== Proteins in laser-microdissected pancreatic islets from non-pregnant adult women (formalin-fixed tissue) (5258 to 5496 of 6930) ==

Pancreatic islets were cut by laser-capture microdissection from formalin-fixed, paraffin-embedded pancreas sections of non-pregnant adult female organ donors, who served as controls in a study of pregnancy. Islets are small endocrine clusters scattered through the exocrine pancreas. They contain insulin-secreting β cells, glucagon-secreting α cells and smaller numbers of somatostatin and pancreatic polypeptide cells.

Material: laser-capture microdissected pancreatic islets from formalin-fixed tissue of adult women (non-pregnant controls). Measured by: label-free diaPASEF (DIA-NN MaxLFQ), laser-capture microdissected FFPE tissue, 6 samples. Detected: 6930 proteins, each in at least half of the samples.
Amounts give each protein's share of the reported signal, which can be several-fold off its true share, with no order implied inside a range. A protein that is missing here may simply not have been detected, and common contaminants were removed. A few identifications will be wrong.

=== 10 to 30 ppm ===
ABCA2 [Q9BZC7]; ABCD1 [P33897]; ABI3 [Q9P2A4]; ACBD5 [Q5T8D3]; ADGRG2 [Q8IZP9]; ADI1 [Q9BV57]; ADSS1 [Q8N142]; AIFM2 [Q9BRQ8]; ALG10B [Q5I7T1]; ANAPC5 [Q9UJX4]; ANAPC7 [Q9UJX3].
ANGEL1 [Q9UNK9]; ARHGEF5 [Q12774]; ARL5A [Q9Y689]; ARSB [P15848]; ATG4B [Q9Y4P1]; ATP11A [P98196]; ATP7A [Q04656]; AZU1 [P20160]; B4GALT7 [Q9UBV7]; BIRC2 [Q13490]; BPTF [Q12830].
BTAF1 [O14981]; C11orf52 [Q96A22]; C12orf57 [Q99622]; C1orf198 [Q9H425]; C5orf24 [Q7Z6I8]; CAMK1 [Q14012]; CASP1 [P29466]; CASP6 [P55212]; CBS [P35520]; CCDC126 [Q96EE4]; CCDC134 [Q9H6E4].
CCDC50 [Q8IVM0]; CDK2 [P24941]; CENPC [Q03188]; CEP170 [Q5SW79]; CFAP410 [O43822]; CLN6 [Q9NWW5]; CLN8 [Q9UBY8]; CTDP1 [Q9Y5B0]; CTDSP1 [Q9GZU7]; CXADR [P78310]; CYLD [Q9NQC7].
CYP7B1 [O75881]; DDX31 [Q9H8H2]; DENND2B [P78524]; DHX57 [Q6P158]; DIMT1 [Q9UNQ2]; DNAAF10 [Q96MX6]; DOCK6 [Q96HP0]; DPCD [Q9BVM2]; DPH5 [Q9H2P9]; DPP8 [Q6V1X1]; DYNC2I1 [Q8WVS4].
EDN3 [P14138]; EFCC1 [Q9HA90]; EFEMP2 [O95967]; ENGASE [Q8NFI3]; EOGT [Q5NDL2]; EPN2 [O95208]; ERAL1 [O75616]; FAM3A [P98173]; FBLN5 [Q9UBX5]; FGL1 [Q08830]; FICD [Q9BVA6].
FKRP [Q9H9S5]; FMO3 [P31513]; FNDC3B [Q53EP0]; GCC2 [Q8IWJ2]; GEMIN4 [P57678]; GGCX [P38435]; GIMAP1 [Q8WWP7]; GON7 [Q9BXV9]; GPC1 [P35052]; GPR107 [Q5VW38]; GPRIN3 [Q6ZVF9].
GPX2 [P18283]; GTF2E1 [P29083]; GTPBP10 [A4D1E9]; HELZ [P42694]; HLA-E [P13747]; HOGA1 [Q86XE5]; HPGDS [O60760]; HSD17B13 [Q7Z5P4]; HTRA1 [Q92743]; IFI16 [Q16666]; IFT56 [A0AVF1].
IFT74 [Q96LB3]; IGHV3-7 [P01780]; IGKV2-28/IGKV2-40/IGKV2D-40/… [A0A075B6P5]; ITPRID2 [P28290]; ITSN1 [Q15811]; JCAD [Q9P266]; KATNAL1 [Q9BW62]; KRAS [P01116]; LEMD3 [Q9Y2U8]; LENG1 [Q96BZ8]; LGALS8 [O00214].
LMOD1 [P29536]; LPCAT4 [Q643R3]; LPIN3 [Q9BQK8]; LRCH3 [Q96II8]; LYN [P07948]; LYSMD1 [Q96S90]; MAD2L1 [Q13257]; MALSU1 [Q96EH3]; MAP1LC3A [Q9H492]; MAP2K6 [P52564]; MAU2 [Q9Y6X3].
MBD2 [Q9UBB5]; MBTPS2 [O43462]; MCUB [Q9NWR8]; MED17 [Q9NVC6]; MED23 [Q9ULK4]; MEN1 [O00255]; METAP1 [P53582]; MFSD5 [Q6N075]; MFSD6 [Q6ZSS7]; MGAT4A [Q9UM21]; MGST1 [P10620].
MIEF1 [Q9NQG6]; MORC3 [Q14149]; MOSPD2 [Q8NHP6]; MRPL51 [Q4U2R6]; MRTFB [Q9ULH7]; MYCT1 [Q8N699]; NAA20 [P61599]; NBEAL2 [Q6ZNJ1]; NCOR1 [O75376]; NDUFAF6 [Q330K2]; NEIL2 [Q969S2].
NEK1 [Q96PY6]; NFXL1 [Q6ZNB6]; NIFK [Q9BYG3]; NKIRAS1 [Q9NYS0]; NRDE2 [Q9H7Z3]; NT5E [P21589]; PALM [O75781]; PAWR [Q96IZ0]; PCID2 [Q5JVF3]; PCMTD2 [Q9NV79]; PDPK1 [O15530].
PDX1 [P52945]; PDZD11 [Q5EBL8]; PEX1 [O43933]; PEX12 [O00623]; PEX14 [O75381]; PEX26 [Q7Z412]; PGBD5 [Q8N414]; PHLDB2 [Q86SQ0]; PI4K2B [Q8TCG2]; PIGG [Q5H8A4]; PIGN [O95427].
PIK3R1 [P27986]; PLA2G4D [Q86XP0]; PLCB1 [Q9NQ66]; PLCG1 [P19174]; POLG2 [Q9UHN1]; PPIL2 [Q13356]; PPWD1 [Q96BP3]; PRKAG2 [Q9UGJ0]; PRKCI [P41743]; PRXL2B [Q8TBF2]; PTPRE [P23469].
PTPRK [Q15262]; PXDN [Q92626]; R3HCC1 [Q9Y3T6]; RAB17 [Q9H0T7]; RIMS2 [Q9UQ26]; RNASE4 [P34096]; RPS6KA1 [Q15418]; SELENOS [Q9BQE4]; SERPINB8 [P50452]; SFSWAP [Q12872]; SH3BP1 [Q9Y3L3].
SH3BP4 [Q9P0V3]; SLAIN2 [Q9P270]; SLC12A7 [Q9Y666]; SLC17A5 [Q9NRA2]; SLC25A15 [Q9Y619]; SLC25A16 [P16260]; SLC2A3/SLC2A14 [P11169]; SLC30A1 [Q9Y6M5]; SLC30A6 [Q6NXT4]; SLC35E1 [Q96K37]; SLC43A3 [Q8NBI5].
SLC6A9 [P48067]; SLFN5 [Q08AF3]; SMCR8 [Q8TEV9]; SMDT1 [Q9H4I9]; SMUG1 [Q53HV7]; SPAG7 [O75391]; SPIN1 [Q9Y657]; SPTBN4 [Q9H254]; SPTLC2 [O15270]; ST3GAL6 [Q9Y274]; STK38 [Q15208].
STRBP [Q96SI9]; STX10 [O60499]; SVIL [O95425]; TANC2 [Q9HCD6]; TBPL1 [P62380]; TCIRG1 [Q13488]; TELO2 [Q9Y4R8]; TERF2 [Q15554]; THOC7 [Q6I9Y2]; TMEM219 [Q86XT9]; TNIK [Q9UKE5].
TOP3B [O95985]; TP53BP2 [Q13625]; TPD52L1 [Q16890]; TPST1 [O60507]; TRAF6 [Q9Y4K3]; TRIM27 [P14373]; TRIP6 [Q15654]; TSPYL1 [Q9H0U9]; TUBAL3 [A6NHL2]; TXNL4A [P83876]; UBP1 [Q9NZI7].
UBR5 [O95071]; UNC13B [O14795]; USP22 [Q9UPT9]; USP25 [Q9UHP3]; UTP4 [Q969X6]; VARS2 [Q5ST30]; VLDLR [P98155]; VRK3 [Q8IV63]; VWA7 [Q9Y334]; WDFY2 [Q96P53]; WDR3 [Q9UNX4].
WDR35 [Q9P2L0]; WDR41 [Q9HAD4]; WRAP53 [Q9BUR4]; YIF1A [O95070]; YPEL5 [P62699]; YTHDF1 [Q9BYJ9]; ZC2HC1A [Q96GY0]; ZDHHC5 [Q9C0B5].